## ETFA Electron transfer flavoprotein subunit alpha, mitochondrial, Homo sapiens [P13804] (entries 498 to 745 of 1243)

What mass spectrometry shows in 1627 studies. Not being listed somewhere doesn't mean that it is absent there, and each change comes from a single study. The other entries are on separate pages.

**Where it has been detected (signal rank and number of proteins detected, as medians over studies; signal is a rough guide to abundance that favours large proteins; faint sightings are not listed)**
- iPSC-derived cardioids; rank 630 of 4600 (1 study)
- bronchial epithelial cells (Homo sapiens with Severe acute respiratory syndrome coronavirus 2); rank 680 of 5400 (1 study)
- NCI-H292 cells; rank 420 of 2000 (1 study)
- HT-1080 cells; rank 660 of 5000 (5 studies, 520 to 1300)
- JeKo-1 cells; rank 690 of 5500 (1 study)
- HSC-6 cells; rank 530 of 3200 (1 study)
- epithelium overlying fibroblastic foci; rank 470 of 2500 (1 study)
- IGROV1 cells; rank 670 of 5200 (1 study)
- THP-1 macrophages; rank 530 of 3200 (11 studies, middle half 400 to 590)
- HUVEC; rank 730 of 6000 (7 studies, 190 to 1600)
- SH-SY5Y cells; rank 790 of 7100 (15 studies, middle half 680 to 1200)
- RPE1 cells; rank 520 of 3000 (5 studies, 160 to 920)
- SK-MEL-147 cells; rank 840 of 8000 (1 study)
- CHME3 cells; rank 580 of 3800 (1 study)
- liver sinusoidal endothelial cells; rank 780 of 6800 (1 study)
- platelets; rank 530 of 3100 (7 studies, 330 to 1300)
- glioblastoma; rank 550 of 3400 (8 studies, middle half 470 to 690)
- HPNE cells; rank 670 of 4900 (1 study)
- midbrain organoids; rank 630 of 4400 (2 studies, 590 to 660)
- teratoma; rank 560 of 3400 (1 study)
- conventional CD4+ T cells; rank 520 of 3000 (1 study)
- A1847 cells; rank 630 of 4400 (1 study)
- JSQ-3 cells; rank 540 of 3300 (1 study)
- T cells; rank 580 of 3700 (7 studies, 310 to 970)
- MDA-MB-435 cells; rank 430 of 2000 (1 study)
- SK-N-SH cells (Homo sapiens with West Nile virus); rank 540 of 3200 (1 study)
- lung; rank 540 of 3200 (10 studies, middle half 440 to 640)
- HFFF-TERT fibroblasts (Homo sapiens with Vaccinia virus); rank 800 of 6900 (2 studies, 630 to 970)
- HFFF2 cells (Homo sapiens with Human betaherpesvirus 5); rank 800 of 6800 (1 study)
- HGEK-16 gingival keratinocytes; rank 540 of 3100 (1 study)
- SK-N-SH cells (Homo sapiens with Japanese encephalitis virus); rank 550 of 3200 (1 study)
- LNCaP-abl cells; rank 420 of 1900 (1 study)
- T24 cells; rank 740 of 5700 (3 studies, 530 to 1400)
- mesenchymal stem cells; rank 670 of 4800 (4 studies, 380 to 1000)
- glioblastoma tumor; rank 540 of 3100 (1 study)
- colon submucosa/wall; rank 530 of 3000 (1 study)
- HFFF-TERT fibroblasts; rank 810 of 6900 (2 studies, 610 to 1000)
- substantia nigra; rank 550 of 3200 (4 studies, 460 to 650)
- DKFZ-BT66 cells; rank 740 of 5700 (1 study)
- ERα-CALUX cells; rank 670 of 4700 (1 study)
- H9 embryonic stem cells; rank 660 of 4600 (1 study)
- gingival fibroblasts (Homo sapiens with Human alphaherpesvirus 1); rank 710 of 5200 (1 study)
- BJ-5ta cells; rank 790 of 6400 (1 study)
- ileal surface epithelium; rank 320 of 1100 (1 study)
- glioma stem cells; rank 830 of 7000 (3 studies, 730 to 1200)
- SW480 and SW620 cells; rank 600 of 3700 (1 study)
- melanoma; rank 850 of 7300 (3 studies, 840 to 1200)
- renal proximal tubular epithelial cells; rank 860 of 7500 (1 study)
- dental pulp stem cells; rank 660 of 4400 (1 study)
- DKFZ-BT40 cells; rank 750 of 5600 (1 study)
- intermediate monocytes; rank 640 of 4100 (1 study)
- UPMD2 cells; rank 560 of 3200 (1 study)
- regulatory T cells; rank 560 of 3100 (1 study)
- kidney organoids; rank 620 of 3800 (2 studies, 520 to 720)
- C1R cells; rank 480 of 2200 (1 study)
- SiHa cells; rank 380 of 1400 (1 study)
- luminal progenitor cells; rank 770 of 5800 (1 study)
- OVSAHO cells; rank 710 of 5000 (1 study)
- T2 cells; rank 690 of 4700 (1 study)
- NCI-H23 cells; rank 740 of 5400 (2 studies, 420 to 1100)
- distal colon; rank 400 of 1600 (1 study)
- ARPE-19 cells; rank 820 of 6600 (2 studies, 740 to 900)
- lung adenocarcinoma cells; rank 860 of 7100 (2 studies, 620 to 1100)
- articular chondrocytes; rank 640 of 4000 (2 studies, 190 to 1100)
- RCC4 cells; rank 810 of 6300 (1 study)
- cardiac fibroblasts; rank 580 of 3200 (2 studies, 560 to 600)
- pluripotent stem cells; rank 770 of 5600 (1 study)
- NT2 cells; rank 800 of 6100 (2 studies, 740 to 870)
- breast tumor; rank 650 of 3900 (6 studies, 330 to 1200)
- BxPC-3 cells; rank 600 of 3300 (3 studies, 540 to 600)
- glioblastoma stem cells; rank 560 of 2900 (2 studies, 360 to 770)
- monocyte-derived macrophages; rank 650 of 3900 (10 studies, middle half 600 to 680)
- HCCLM3 cells; rank 800 of 5800 (1 study)
- P12-ICHIKAWA cells; rank 600 of 3300 (1 study)
- intervertebral disc (Homo sapiens with Mycobacterium tuberculosis); rank 390 of 1400 (1 study)
- olfactory bulb; rank 580 of 3000 (2 studies, 420 to 740)
- myotubes; rank 530 of 2500 (3 studies, 240 to 560)
- JJN-3 cells; rank 970 of 8400 (1 study)
- thyroid gland; rank 660 of 4000 (3 studies, 460 to 900)
- high-grade glioma; rank 620 of 3500 (2 studies, 480 to 760)
- MOLT-4 cells; rank 790 of 5600 (2 studies, 620 to 960)
- NBL-S cells; rank 660 of 3900 (1 study)
- sonicate fluid; rank 550 of 2700 (1 study)
- HFE cells; rank 430 of 1700 (1 study)
- SNU-387 cells; rank 840 of 6300 (2 studies, 580 to 1100)
- myoblasts (Homo sapiens with Zika virus); rank 610 of 3300 (1 study)
- urinary bladder; rank 590 of 3100 (2 studies, 420 to 760)
- exocrine pancreas parenchyma; rank 530 of 2500 (1 study)
- vertebral bone; rank 200 of 360 (1 study)
- meningioma; rank 350 of 1100 (3 studies, 93 to 460)
- Jurkat cells; rank 760 of 5000 (20 studies, middle half 510 to 920)
- BEAS-2B cells; rank 540 of 2500 (3 studies, 530 to 660)
- ReN-derived astrocytes; rank 520 of 2300 (1 study)
- 143B cells; rank 720 of 4500 (1 study)
- tumor pericytes; rank 810 of 5600 (1 study)
- iPSC-derived neural stem cells (Homo sapiens with Zika virus); rank 420 of 1500 (1 study)
- Hs 766T cells; rank 530 of 2400 (2 studies, 510 to 550)
- SGBS preadipocytes; rank 550 of 2600 (1 study)
- breast; rank 520 of 2300 (6 studies, 200 to 730)
- MUTZ-3 cells; rank 700 of 4200 (1 study)
- IMR-90 cells; rank 940 of 7500 (1 study)
- CD8+ CAR-T cells; rank 870 of 6400 (1 study)
- premotor cortex; rank 660 of 3700 (1 study)
- OSU-CLL cells; rank 320 of 840 (1 study)
- NCI-H1650 cells; rank 630 of 3300 (1 study)
- induced pluripotent stem cells; rank 910 of 7000 (20 studies, middle half 730 to 1200)
- temporal cortex; rank 760 of 4800 (2 studies, 640 to 880)
- Hs 578T cells; rank 830 of 5800 (1 study)
- MFM223 and MDA-MB-231 cells; rank 920 of 6900 (1 study)
- BT40 cells; rank 760 of 4600 (1 study)
- RKO cells; rank 810 of 5200 (9 studies, middle half 600 to 1100)
- cortical organoids; rank 780 of 4800 (5 studies, 410 to 1000)
- MNT-1 cells; rank 850 of 5800 (2 studies, 590 to 1100)
- thyroid; rank 490 of 1900 (3 studies, 330 to 810)
- ovarian clear cell carcinoma cells; rank 880 of 6100 (1 study)
- HMEC-1 cells; rank 650 of 3300 (1 study)
- MDA-MB-436 cells; rank 460 of 1600 (1 study)
- BPH1 cells; rank 450 of 1600 (1 study)
- HFF-1 cells; rank 770 of 4700 (4 studies, 510 to 1100)
- thymus; rank 620 of 3100 (1 study)
- GAMG cells; rank 950 of 7000 (2 studies, 850 to 1000)
- NCI-H1568 cells; rank 960 of 7200 (1 study)
- renal proximal tubular epithelial cells (Homo sapiens with BK polyomavirus); rank 990 of 7500 (1 study)
- endothelial cells; rank 590 of 2700 (2 studies, 410 to 770)
- iris; rank 600 of 2800 (1 study)
- pancreatic stellate cells; rank 590 of 2600 (2 studies, 270 to 900)
- H226 cells; rank 640 of 3100 (1 study)
- cartilage chondrocytes; rank 640 of 3100 (1 study)
- KGN cells; rank 730 of 4100 (3 studies, 680 to 1100)
- SK-MEL-239 cells; rank 790 of 4700 (1 study)
- NCH82 cells; rank 590 of 2600 (1 study)
- DU145 cells; rank 910 of 6200 (2 studies, 790 to 1000)
- KM12L4a cells; rank 870 of 5600 (1 study)
- SK-N-BE(2) cells (Homo sapiens with Human alphaherpesvirus 3); rank 860 of 5600 (1 study)
- dermal microvascular endothelial cells; rank 950 of 6700 (2 studies, 640 to 1300)
- ALL-SIL cells; rank 660 of 3300 (1 study)
- 1BR3-hTERT cells; rank 1000 of 7400 (1 study)
- HSB-2 cells; rank 670 of 3300 (1 study)
- SW48 cells; rank 680 of 3400 (1 study)
- Panc-1 cells; rank 720 of 3800 (8 studies, middle half 540 to 850)
- iPSC-derived neural stem cells (Homo sapiens with Dengue virus); rank 450 of 1500 (1 study)
- foreskin fibroblasts; rank 640 of 3000 (3 studies, 500 to 1500)
- pancreatic islets; rank 800 of 4700 (3 studies, 770 to 820)
- neural stem cells; rank 1100 of 8400 (2 studies, 950 to 1200)
- hematopoietic stem cells; rank 700 of 3500 (1 study)
- SUIT-2 cells; rank 570 of 2300 (2 studies, 480 to 660)
- OPM-2 cells; rank 1100 of 8100 (1 study)
- HEK293T cells (Homo sapiens with Human immunodeficiency virus 2); rank 340 of 810 (1 study)
- mesangial cells; rank 980 of 6800 (1 study)
- OMM2.5 cells; rank 690 of 3400 (1 study)
- blood platelets; rank 600 of 2600 (4 studies, 420 to 820)
- B cells; rank 640 of 2900 (3 studies, 340 to 960)
- white matter; rank 610 of 2600 (5 studies, 500 to 1000)
- tonsil; rank 720 of 3600 (2 studies, 640 to 790)
- hTERT-BJ-5ta fibroblasts; rank 580 of 2300 (1 study)
- HD-MB03 cells; rank 800 of 4300 (2 studies, 600 to 990)
- gingiva; rank 460 of 1400 (1 study)
- umbilical vein endothelial cells; rank 780 of 4100 (6 studies, 580 to 1200)
- brainstem organoids; rank 670 of 3000 (1 study)
- 2102Ep cells; rank 690 of 3200 (1 study)
- chorionic villi; rank 410 of 1100 (2 studies, 220 to 610)
- mammary xenograft tumor (Homo sapiens with Mus musculus); rank 1100 of 8100 (1 study)
- LOUCY cells; rank 740 of 3600 (1 study)
- CCRF-CEM cells; rank 740 of 3600 (1 study)
- synovial membrane; rank 1000 of 7000 (1 study)
- BT-549 cells; rank 950 of 5900 (4 studies, 800 to 1000)
- H1975 cells; rank 680 of 3000 (1 study)
- myoblasts; rank 640 of 2700 (2 studies, 630 to 650)
- endometrial stromal cells; rank 440 of 1300 (1 study)
- mitral valve; rank 540 of 1900 (2 studies, 500 to 580)
- NLF cells; rank 750 of 3600 (1 study)
- testicular peritubular cells; rank 630 of 2600 (2 studies, 510 to 760)
- Patu-T cells; rank 660 of 2800 (1 study)
- glomerulus; rank 540 of 1800 (5 studies, 430 to 810)
- ovary; rank 760 of 3600 (2 studies, 590 to 930)
- A673 cells; rank 970 of 5900 (2 studies, 850 to 1100)
- HPB-ALL cells; rank 720 of 3200 (1 study)
- iPSC-derived cardiomyocyte differentiation culture; rank 830 of 4400 (1 study)
- oral squamous cell carcinoma tissue; rank 520 of 1700 (1 study)
- astrocytes; rank 800 of 4000 (3 studies, 560 to 1100)
- sputum; rank 600 of 2200 (2 studies, 270 to 920)
- appendix; rank 570 of 2000 (1 study)
- DAOY cells; rank 980 of 5900 (2 studies, 580 to 1400)
- hTERT RPE-1 cells; rank 1100 of 7100 (3 studies, 950 to 1200)
- oral squamous cell carcinoma; rank 860 of 4600 (1 study)
- iPSC-derived neural stem cells; rank 490 of 1500 (1 study)
- 786-O cells; rank 550 of 1900 (2 studies, 390 to 720)
- occipital cortex; rank 790 of 3800 (1 study)
- monocyte-derived dendritic cells; rank 590 of 2100 (1 study)
- WPMY-1 cells; rank 710 of 3100 (1 study)
- fibroblasts (Homo sapiens with Human betaherpesvirus 5); rank 1100 of 6900 (1 study)
- esophageal epithelium; rank 650 of 2500 (1 study)
- adipose-derived stem cells; rank 720 of 3100 (1 study)
- QH cells; rank 780 of 3500 (1 study)
- HPDE cells; rank 660 of 2500 (1 study)
- AC16 cells; rank 1100 of 6500 (2 studies, 560 to 1600)
- epithelial cells; rank 710 of 2900 (1 study)
- iPS cells; rank 770 of 3400 (5 studies, 610 to 820)
- iPSC-derived neuronal cells; rank 1200 of 7600 (1 study)
- glomeruli; rank 830 of 3800 (2 studies, 750 to 920)
- meninges; rank 710 of 2800 (2 studies, 380 to 1000)
- neuroepithelial stem cells; rank 770 of 3200 (1 study)
- SK-HEP-1 cells; rank 820 of 3600 (1 study)
- bladder cancer cell lines; rank 940 of 4900 (1 study)
- NB1 cells; rank 1200 of 8300 (2 studies, 740 to 1700)
- EA.hy926 cells; rank 1200 of 7900 (2 studies, 640 to 1800)
- 1321N1 cells; rank 1400 of 11000 (1 study)
- SW1990 cells; rank 1100 of 7000 (1 study)
- diffuse intrinsic pontine glioma cells; rank 690 of 2600 (1 study)
- WI-38 cells; rank 680 of 2500 (1 study)
- K029A cells; rank 1100 of 6600 (1 study)
- coronary artery smooth muscle cells; rank 820 of 3600 (2 studies, 710 to 930)
- mammary gland; rank 420 of 950 (1 study)
- pancreatic stroma; rank 620 of 2000 (1 study)
- prefrontal cortex; rank 560 of 1600 (3 studies, 410 to 670)
- neuroblastoma cells; rank 560 of 1600 (3 studies, 480 to 780)
- peripheral nerve; rank 300 of 450 (1 study)
- HK-2 cells (Homo sapiens with Severe acute respiratory syndrome coronavirus 2); rank 930 of 4300 (1 study)
- telencephalic organoids; rank 1100 of 5900 (1 study)
- THP-1 cells (Homo sapiens with Mycobacterium marinum); rank 780 of 3100 (1 study)
- skin; rank 830 of 3400 (11 studies, middle half 740 to 1100)
- vertebral bone marrow; rank 390 of 760 (1 study)
- PC-3 and PC-3M cells; rank 730 of 2600 (1 study)
- NCI-H929 cells; rank 1300 of 8500 (1 study)
- metastatic tumor; rank 650 of 2100 (1 study)
- Caki-2 cells; rank 660 of 2100 (2 studies, 520 to 790)
- bone marrow stromal stem cells; rank 880 of 3700 (1 study)
- MDA-MB-231 cells; rank 950 of 4300 (38 studies, middle half 670 to 1300)
- medulloblastoma; rank 1300 of 7700 (2 studies, 600 to 1900)
- MDA-MB-231-LM2 cells; rank 1100 of 5600 (1 study)
- aortic valve; rank 900 of 3800 (1 study)
- meibomian gland carcinoma cells; rank 890 of 3800 (1 study)
- SK-N-SH cells (Homo sapiens with Severe acute respiratory syndrome coronavirus 2); rank 990 of 4600 (1 study)
- esophagus; rank 770 of 2800 (6 studies, 500 to 1300)
- fibroblasts (Homo sapiens with Murine respirovirus); rank 1300 of 7300 (1 study)
- stem cell-derived islets; rank 1000 of 4700 (1 study)
- pelvis bone marrow; rank 1100 of 5500 (1 study)
- Burkitt lymphoma tumor; rank 1000 of 4900 (1 study)
- SUP-T1 cells; rank 770 of 2700 (2 studies, 710 to 830)
- kidney tubular epithelial cells; rank 1400 of 9200 (1 study)
- Caki-1 cells; rank 700 of 2200 (3 studies, 480 to 2300)
- carotid atherosclerotic plaque; rank 830 of 3000 (2 studies, 550 to 1100)
- iPSC-derived midbrain progenitor cells; rank 1200 of 6700 (1 study)
- cortical neurons; rank 700 of 2200 (1 study)
- brain organoids (Homo sapiens with Oropouche virus); rank 1100 of 5200 (1 study)
- PEER cells; rank 880 of 3400 (1 study)
- brain microvascular endothelial cells; rank 1100 of 4900 (5 studies, 600 to 1400)
- H1688 cells; rank 710 of 2200 (1 study)